Title: Saccharomyces cerevisiae XBP1 – Transcriptional repressor XBP1 [P40489]

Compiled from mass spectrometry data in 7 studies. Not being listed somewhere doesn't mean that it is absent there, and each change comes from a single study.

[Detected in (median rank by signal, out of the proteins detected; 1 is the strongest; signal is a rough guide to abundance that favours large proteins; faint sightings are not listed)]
• cultured cells: #2500 of 4200 (3 studies, 1800 to 3800)

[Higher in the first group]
• Saccharomyces cerevisiae BY4741 cells; 2 h glycerol at 37°C vs glucose, wild type: quantified only in WT glycerol (n=4)
• whole cells of Saccharomyces cerevisiae strain BY4741; oleate vs glucose as carbon source: 1.6× (n=4)

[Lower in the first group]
• Saccharomyces cerevisiae P1 strain colonies grown 4 days on GMA medium; psr1 psr2 double deletion vs wild type: 1.6× (n=3)

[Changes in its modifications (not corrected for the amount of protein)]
• S146 phosphorylation (P40489): Saccharomyces cerevisiae cells grown in synthetic dextrose complete medium; rapamycin for 1 h vs untreated, in npr1 deletion cells: 1.9× higher (n=3)
• S146 phosphorylation (P40489): Saccharomyces cerevisiae wild-type cells grown in synthetic dextrose complete medium; nitrogen starvation vs exponential growth, wild type: 2.9× higher (n=6)
• S449 phosphorylation (P40489): Saccharomyces cerevisiae wild-type cells grown in synthetic dextrose complete medium; nitrogen starvation vs exponential growth, wild type: 2.6× higher (n=6)
• S529 phosphorylation (P40489): Saccharomyces cerevisiae cells grown in synthetic dextrose complete medium; rapamycin for 1 h vs untreated, in npr1 deletion cells: 5.9× higher (n=3)
• S529 phosphorylation (P40489): Saccharomyces cerevisiae wild-type cells grown in synthetic dextrose complete medium; nitrogen starvation vs exponential growth, wild type: 3.1× higher (n=6)
• S635 phosphorylation (P40489): Saccharomyces cerevisiae cells grown in synthetic dextrose complete medium; rapamycin for 1 h vs untreated, in npr1 deletion cells: 9.3× higher (n=3)
• T495 phosphorylation (P40489): Saccharomyces cerevisiae wild-type cells grown in synthetic dextrose complete medium; nitrogen starvation vs exponential growth, wild type: 4.7× higher (n=6)